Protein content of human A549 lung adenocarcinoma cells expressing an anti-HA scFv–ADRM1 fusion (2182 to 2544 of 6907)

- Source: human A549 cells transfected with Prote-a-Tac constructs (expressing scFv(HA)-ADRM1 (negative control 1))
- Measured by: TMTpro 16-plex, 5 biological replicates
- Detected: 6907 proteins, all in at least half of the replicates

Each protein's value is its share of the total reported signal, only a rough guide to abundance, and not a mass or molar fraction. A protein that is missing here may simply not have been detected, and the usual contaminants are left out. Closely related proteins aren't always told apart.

rank,gene,amount (ppm)
2182,PAIP1,98
2183,NIPBL,98
2184,CLU,97
2185,JAK1,97
2186,GTPBP10,97
2187,MAP7D1,97
2188,USP11,97
2189,GOLGA5,97
2190,COPZ1,97
2191,SLC25A10,97
2192,NFS1,97
2193,XRCC1,97
2194,PACS1,97
2195,MAN1B1,97
2196,EXOSC7,97
2197,PFN2,97
2198,TM9SF2,97
2199,SVIL,97
2200,RFC2,97
2201,ERLIN2,97
2202,HMGA2,96
2203,LLGL1,96
2204,UTP6,96
2205,OPTN,96
2206,POLR3B,96
2207,SCAF11,96
2208,UBE2G1,96
2209,SACM1L,96
2210,PIGS,96
2211,FAF1,96
2212,CLIP2,96
2213,CHMP4A,96
2214,CSNK1A1,96
2215,IFI16,96
2216,PPP2R5E,96
2217,CPT2,95
2218,GALNT7,95
2219,LARS2,95
2220,CASP8,95
2221,AKT1,95
2222,EXOSC2,95
2223,CPPED1,95
2224,MTCH2,95
2225,LYPLAL1,95
2226,RRP15,95
2227,SMARCD1,95
2228,MRPS2,95
2229,LSM8,95
2230,LSM14A,95
2231,PTPN6,95
2232,ISYNA1,95
2233,NAE1,95
2234,RBPMS,95
2235,MRRF,95
2236,DOCK1,95
2237,PALM,95
2238,LIMD1,95
2239,MCU,95
2240,DDX52,94
2241,SRGAP2,94
2242,IQGAP2,94
2243,DCAF13,94
2244,TBL1XR1,94
2245,GIT1,94
2246,UBFD1,94
2247,EPHX2,94
2248,LACTB,94
2249,RPF2,94
2250,CSTF1,94
2251,ABHD12,94
2252,MAGT1,94
2253,GOLGA1,94
2254,VPS45,93
2255,THOC5,93
2256,TIMM21,93
2257,EMC7,93
2258,SNRNP40,93
2259,SF3B4,93
2260,DNAJA3,93
2261,CLCC1,93
2262,CYP4F11,93
2263,MAP1S,93
2264,SNX9,93
2265,HMBS,93
2266,PSMB9,93
2267,ACAA1,93
2268,STXBP3,92
2269,ELP2,92
2270,PMVK,92
2271,THUMPD1,92
2272,HAUS6,92
2273,CPSF2,92
2274,FAM98B,92
2275,BPNT1,92
2276,NMD3,92
2277,WDR26,92
2278,SRPK1,92
2279,MED14,92
2280,TOMM22,92
2281,PIGT,92
2282,PLCB4,92
2283,FN1,92
2284,AGO2,92
2285,DUSP3,92
2286,NUSAP1,92
2287,TTC27,92
2288,ANKLE2,92
2289,SEL1L,92
2290,DVL2,92
2291,BID,91
2292,PWP1,91
2293,WDR18,91
2294,FOXK2,91
2295,AKR7A2,91
2296,NCBP3,91
2297,MED12,91
2298,CHMP1A,91
2299,UTP25,91
2300,SRXN1,91
2301,EIF4E,91
2302,ARFGAP3,91
2303,SNAP29,91
2304,POLR2E,91
2305,SNX17,91
2306,TASOR,91
2307,CDS2,90
2308,CCNB1,90
2309,MRM3,90
2310,SURF6,90
2311,ACSL1,90
2312,DYNLRB1,90
2313,MACROH2A2,90
2314,PPCS,90
2315,SUMF2,90
2316,POGZ,90
2317,MAN2A1,90
2318,CDK2,90
2319,ALDH3B1,90
2320,NSMCE3,90
2321,NUP37,90
2322,MAP2K6,90
2323,TIMMDC1,90
2324,ITSN1,90
2325,KDM5C,90
2326,EP400,90
2327,EEF2K,90
2328,TPD52,90
2329,TESC,90
2330,EPS8,89
2331,COPS5,89
2332,NIPSNAP3A,89
2333,SUPV3L1,89
2334,ARRB2,89
2335,LYAR,89
2336,NR3C1,89
2337,SMPD4,89
2338,GLB1,89
2339,ATP6V0A1,89
2340,ATP2C1,89
2341,ADAM10,89
2342,NUP85,89
2343,VAV2,89
2344,ZNF512,89
2345,COG7,89
2346,MARK2,89
2347,URB2,89
2348,MRPL3,89
2349,TFB2M,89
2350,RTCA,89
2351,ACAT2,89
2352,SNX3,89
2353,GAR1,89
2354,CWF19L1,88
2355,DAD1,88
2356,LYPLA1,88
2357,DDB2,88
2358,CHLSN,88
2359,EXOC2,88
2360,IFIH1,88
2361,ADD2,88
2362,ARHGAP5,88
2363,PHLDB2,88
2364,FAM114A2,88
2365,TRMT112,88
2366,AIMP2,88
2367,MICU1,88
2368,USP34,88
2369,CARHSP1,88
2370,MEMO1,88
2371,SEPHS1,88
2372,MED1,88
2373,SLC12A7,88
2374,PPAN,88
2375,LIMA1,88
2376,ITGB5,87
2377,IL18,87
2378,SAR1A,87
2379,RELCH,87
2380,POLD2,87
2381,KPNA1,87
2382,ZPR1,87
2383,CSK,87
2384,ORC2,87
2385,MRPL24,87
2386,GSK3A,87
2387,PDCL3,87
2388,PSMB2,87
2389,CSGALNACT1,87
2390,UTP3,87
2391,NDUFA6,87
2392,CBS,87
2393,UHRF1,87
2394,DTD1,87
2395,NOP9,87
2396,ACSF2,87
2397,FNBP4,87
2398,GSTM3,86
2399,ACAD10,86
2400,CHP1,86
2401,KDM2A,86
2402,SRSF11,86
2403,NT5C,86
2404,FYCO1,86
2405,RCL1,86
2406,PRIM2,86
2407,METTL13,86
2408,TIMELESS,86
2409,CDC42BPA,86
2410,OCIAD1,86
2411,DNAJB12,86
2412,NELFE,86
2413,PHF6,86
2414,PACSIN3,86
2415,UBE2Q1,86
2416,DHRS7,86
2417,RAB11FIP5,86
2418,RFC3,86
2419,TIMM23,86
2420,NEDD1,85
2421,WDR5,85
2422,KIF22,85
2423,EPN1,85
2424,MYEF2,85
2425,NDC80,85
2426,LRRFIP2,85
2427,SLFN5,85
2428,IGSF3,85
2429,ITPA,85
2430,PDE12,85
2431,OPLAH,85
2432,ACBD5,85
2433,TELO2,85
2434,SLC4A2,85
2435,AASDHPPT,85
2436,TP53RK,85
2437,IGBP1,85
2438,DDX28,85
2439,ERMP1,85
2440,HDHD5,85
2441,NSD3,85
2442,EXOC6B,84
2443,TXNDC9,84
2444,PECR,84
2445,PLD1,84
2446,FNTA,84
2447,ARPC5L,84
2448,GADD45GIP1,84
2449,SULT2B1,84
2450,CIRBP,84
2451,AARSD1,84
2452,FIP1L1,84
2453,CLNS1A,84
2454,ZC3H13,84
2455,CELF1,84
2456,ITPRID2,84
2457,BANF1,84
2458,GFM2,84
2459,ACAP2,84
2460,CNOT10,84
2461,PGM3,84
2462,BCAT2,84
2463,COPS6,84
2464,EXOSC9,84
2465,NAGK,84
2466,CBX8,84
2467,CACNA2D1,84
2468,TMTC3,84
2469,NCBP2,84
2470,ABCB10,84
2471,LPP,84
2472,FTO,84
2473,BCAM,84
2474,NRAS,84
2475,RNF214,84
2476,CCDC25,84
2477,LSM4,84
2478,SCAMP3,83
2479,PPP1R18,83
2480,EMC2,83
2481,NDUFAF2,83
2482,CD2BP2,83
2483,NCOA7,83
2484,PDK3,83
2485,EML1,83
2486,RAE1,83
2487,SLC39A10,83
2488,HGD,83
2489,TXLNG,83
2490,LARP4B,83
2491,TMCO1,83
2492,LAMP1,83
2493,STRN3,83
2494,NAA35,83
2495,SENP3,83
2496,SULT1A4,83
2497,UBXN4,83
2498,RAP2B,83
2499,NELFB,83
2500,DMXL2,83
2501,STAM,83
2502,SEC11A,82
2503,CAPG,82
2504,XRCC4,82
2505,CNOT2,82
2506,EHHADH,82
2507,SRRM1,82
2508,UCHL3,82
2509,AAAS,82
2510,MRPL13,82
2511,DDX55,82
2512,ITCH,82
2513,DCAF1,82
2514,CTSA,82
2515,TMED7,82
2516,MYCBP2,82
2517,NME4,82
2518,METTL3,82
2519,GPATCH4,82
2520,RBBP5,82
2521,DLGAP4,82
2522,MTIF2,82
2523,NUMB,81
2524,PDZD8,81
2525,SETD2,81
2526,THOC3,81
2527,NOL7,81
2528,CCDC22,81
2529,ANKRD17,81
2530,CERT1,81
2531,CLIC4,81
2532,RTF2,81
2533,PPIL3,81
2534,PFDN6,81
2535,ABLIM1,81
2536,RAPGEF6,81
2537,HSPA12A,81
2538,ATG7,81
2539,NECTIN2,81
2540,COASY,81
2541,FLAD1,81
2542,RTN3,81
2543,GNL3L,81
2544,MASTL,81